**At3g47520 (Malate dehydrogenase, chloroplastic), Arabidopsis thaliana**

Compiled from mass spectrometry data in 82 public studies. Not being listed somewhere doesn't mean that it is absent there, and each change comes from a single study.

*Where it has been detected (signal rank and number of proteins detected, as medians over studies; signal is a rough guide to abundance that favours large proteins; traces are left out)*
- cell suspension culture; no. 120 of 4800 (1 study)
- whole plant; no. 210 of 4600 (5 studies, 120 to 380)
- leaf epidermis (Arabidopsis thaliana with Fusarium graminearum); no. 210 of 3600 (1 study)
- seedling; no. 220 of 3800 (20 studies, middle half 190 to 300)
- seedling (Arabidopsis thaliana with Actinacidiphila cocklensis); no. 180 of 2400 (1 study)
- root; no. 280 of 4800 (7 studies, 26 to 780)
- seedling (Arabidopsis thaliana with Actinacidiphila bryophytorum); no. 200 of 2400 (1 study)
- shoot; no. 260 of 4100 (6 studies, 96 to 1400)
- cultured cells; no. 280 of 3500 (3 studies, 140 to 400)
- seed; no. 180 of 1400 (3 studies, 110 to 380)
- leaf; no. 230 of 2100 (17 studies, middle half 170 to 290)
- leaf epidermis; no. 340 of 3700 (1 study)
- rosette; no. 300 of 2500 (5 studies, 180 to 390)
- dry seed; no. 340 of 2800 (1 study)
- leaf trichomes; no. 380 of 940 (1 study)
- embryo; no. 760 of 1900 (1 study)
- mature pollen; no. 2200 of 3700 (1 study)

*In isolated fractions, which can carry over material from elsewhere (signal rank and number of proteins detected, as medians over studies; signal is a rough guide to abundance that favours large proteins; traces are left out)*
- cell suspension culture, soluble fraction; no. 29 of 6000 (1 study)
- leaf, ammonium sulfate fraction; no. 130 of 1300 (1 study)
- hypocotyl, cytosol; no. 220 of 2900 (1 study)
- seed, monosomes; no. 400 of 6300 (1 study)
- leaf, chloroplasts; no. 220 of 1400 (1 study)
- leaf nuclei, nuclear extract; no. 250 of 1600 (1 study)
- seed, polysomes; no. 470 of 5300 (1 study)
- cotyledon, soluble fraction; no. 280 of 1800 (1 study)
- leaf, membranes; no. 340 of 2600 (1 study)
- leaf, thylakoid membranes; no. 290 of 1500 (2 studies, 200 to 380)
- chloroplasts; no. 490 of 3700 (1 study)
- inflorescence, nuclei-enriched extract; no. 510 of 3200 (1 study)
- shoot, thylakoids; no. 500 of 2600 (1 study)
- leaf, cell wall; no. 500 of 2300 (1 study)
- root, plasma membrane; no. 950 of 4800 (1 study)
- cultured cells, clathrin-coated vesicles; no. 880 of 3400 (1 study)

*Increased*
- top1top2 double knockout vs wild type Col-0, in endogenous peptides extracted from leaves of 6-week-old Arabidopsis thaliana plants: 4.9-fold (n=3)

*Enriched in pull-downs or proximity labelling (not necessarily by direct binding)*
- Tic22-TurboID vs no TurboID, Col-0, high light, in streptavidin pull-downs of biotinylated proteins from leaves of Arabidopsis thaliana plants: 3.4-fold (n=3)
- AtMC3-GFP pull-down vs wild-type (no GFP) pull-down, both well-watered, in anti-GFP pull-downs from 3-week-old Arabidopsis thaliana plants: 3.1-fold (n=4)

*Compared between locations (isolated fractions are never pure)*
- purified trichomes vs trichome-depleted leaf, in Arabidopsis thaliana: 11-fold lower (n=4)